## PE 15:0_18:1

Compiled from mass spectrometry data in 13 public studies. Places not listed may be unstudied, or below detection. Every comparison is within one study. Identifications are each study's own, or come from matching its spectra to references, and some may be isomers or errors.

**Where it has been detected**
ear skin (Mus musculus): 2 studies
whole body (Haemonchus contortus): 1 study
bone (Homo sapiens): 1 study
stool (Homo sapiens): 1 study
U2OS cells (Homo sapiens): 1 study
MCF-7 cells (Homo sapiens): 1 study
T-47D cells (Homo sapiens): 1 study
A549 cells (Homo sapiens): 1 study
MIA PaCa-2 cells (Homo sapiens): 1 study
blood (Homo sapiens): 1 study
blood plasma (Homo sapiens): 1 study
feces (Mus musculus): 1 study
bone marrow-derived macrophages (Mus musculus): 1 study

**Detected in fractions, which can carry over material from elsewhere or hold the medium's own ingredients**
SK-MEL-28 cells, extracellular vesicles (Homo sapiens): 1 study

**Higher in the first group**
bone marrow-derived macrophages from male C57BL/6J mice; TLR2 ligand (48 h) vs untreated: 3.5x (n=4)
bone marrow-derived macrophages from male C57BL/6J mice; TLR7 ligand (48 h) vs untreated: 3x (n=4)
bone marrow-derived macrophages from male C57BL/6J mice; TLR9 ligand (48 h) vs untreated: 4x (n=4)
bone marrow-derived macrophages differentiated in culture from C57BL/6J mice; TLR2 ligand (24 h) vs untreated: 1.5x (n=4)
bone marrow-derived macrophages differentiated in culture from C57BL/6J mice; TLR7 ligand (24 h) vs untreated: 1.6x (n=4)
bone marrow-derived macrophages differentiated in culture from C57BL/6J mice; TLR9 ligand (24 h) vs untreated: 1.7x (n=4)
bone marrow-derived macrophages differentiated in culture from C57BL/6J mice; TLR2 ligand (48 h) vs untreated: 3.7x (n=4); this study has 3 more such comparisons
bone marrow-derived macrophages from C57BL/6J mice; TLR2 ligand (48 h) vs untreated, wild type: 2.5x (n=4)
bone marrow-derived macrophages from C57BL/6J mice; TLR2 ligand (48 h) vs untreated, TRIF knockout: 2.3x (n=4)
bone marrow-derived macrophages from C57BL/6J mice; TLR3 ligand (48 h) vs untreated, TRIF knockout: 1.6x (n=4)
bone marrow-derived macrophages from C57BL/6J mice; TLR4 ligand (48 h) vs untreated, TRIF knockout: 2x (n=3)
bone marrow-derived macrophages from C57BL/6J mice; TLR2 ligand (48 h) vs untreated: 2.8x (n=4)
bone marrow-derived macrophages from C57BL/6J mice; TLR4 ligand (48 h) vs untreated: 2x (n=4)
bone marrow-derived macrophages from C57BL/6J mice; TLR7 ligand (48 h) vs untreated: 2.1x (n=4)
bone marrow-derived macrophages from C57BL/6J mice; TLR9 ligand (48 h) vs untreated: 2.5x (n=4)
bone marrow-derived macrophages from C57BL/6J mice; TLR4 ligand (48 h) vs untreated, in MyD88 knockout: 1.6x (n=4)
bone marrow-derived macrophages from C57BL/6J mice, wild-type; TLR4 ligand plus interferon-gamma vs untreated: 1.5x (n=4)
bone marrow-derived macrophages from C57BL/6J mice, IFNAR knockout; interferon-gamma vs untreated, in IFNAR knockout cells: 2.5x (n=4)
bone marrow-derived macrophages from C57BL/6J mice, IFNAR knockout; TLR4 ligand vs untreated, in IFNAR knockout cells: 2.8x (n=4)
bone marrow-derived macrophages from C57BL/6J mice, IFNAR knockout; TLR4 ligand plus interferon-gamma vs untreated, in IFNAR knockout cells: 1.9x (n=4)
human T-47D breast cancer cells; palbociclib (200 nM, 7 days) vs DMSO: 2x (n=4)
human T-47D breast cancer cells; giredestrant plus palbociclib (7 days) vs DMSO: 1.7x (n=4)

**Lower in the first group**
bone marrow-derived macrophages from C57BL/6J mice, wild-type; TLR3 ligand vs untreated: 1.7x (n=4)
ear skin of mice at 10 weeks of age; Spade vs wild type at 10 weeks: 1.9x (n=3)
human MCF-7 breast cancer cells; giredestrant plus palbociclib (7 days) vs DMSO: 1.7x (n=4)
human U2OS osteosarcoma cells expressing Dmr-PERK; dimerizer (24 h) vs untreated: 1.6x (n=3)